## Staphylococcus aureus Metallophos domain-containing protein (SAOUHSC_01975)

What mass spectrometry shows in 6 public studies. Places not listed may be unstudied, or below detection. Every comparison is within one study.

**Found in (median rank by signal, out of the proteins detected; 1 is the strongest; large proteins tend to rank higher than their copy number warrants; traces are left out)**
* cultured cells [rank 550 of 1500 (5 studies, 380 to 730)]

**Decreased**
* Staphylococcus aureus USA300 JE2 strains grown in Mueller-Hinton broth | monensin-resistant mutant 2 vs susceptible parent strain | 1.3-fold (n=2)
* Staphylococcus aureus USA300 JE2 strains grown in Mueller-Hinton broth | monensin-resistant mutant 3 vs susceptible parent strain | 1.5-fold (n=2)